Xkr5 (XK-related protein 5), Mus musculus

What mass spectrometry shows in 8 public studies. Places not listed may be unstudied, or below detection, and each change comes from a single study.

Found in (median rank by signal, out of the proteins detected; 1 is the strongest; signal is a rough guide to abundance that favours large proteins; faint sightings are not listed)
• rod photoreceptors: #730 of 1100 (1 study)
• skeletal muscle: #2000 of 5200 (2 studies, 1900 to 2200)
• hippocampus: #3800 of 6700 (1 study)

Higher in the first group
• brain of C57BL/6J mice | 4 weeks vs 1 week of age | 1.8-fold (n=9)
• medium conditioned for 24 h by gonadal white adipose tissue adipocytes from high-fat-diet-fed mice | medium from Atg7 knockout adipocytes vs medium from wild type adipocytes, both on high-fat diet | 2.2-fold (n=4)
• kidney of C57BL/6J mice | 4 weeks vs 1 week of age | 1.6-fold (n=10)

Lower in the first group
• allograft tumors of mouse melanoma cells grown in C57BL/6 mice | Ndufs4 knockout vs non-targeting control | 1.5-fold (n=4)

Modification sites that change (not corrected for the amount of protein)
• S559 phosphorylation (Q5GH66): ULK1/ULK2 double knockout mouse embryonic fibroblasts | human ULK1 re-expression vs vector control, both starved in HBSS | 3.3-fold higher (n=5)
• S597 phosphorylation (Q5GH66): ULK1/ULK2 double knockout mouse embryonic fibroblasts | HBSS starvation (1 h) vs fed DMEM, in ULK1-re-expressing cells | 1.8-fold higher (n=5)
• S597 phosphorylation (Q5GH66): ULK1/ULK2 double knockout mouse embryonic fibroblasts | human ULK1 re-expression vs vector control, both starved in HBSS | 3.7-fold higher (n=5)
• Y472 phosphotyrosine (Q5GH66): mouse NMuMG mammary epithelial cells stably expressing the indicated construct | Fgfr2 lacking exon 18 vs full-length Fgfr2 | 6.6-fold higher (n=3)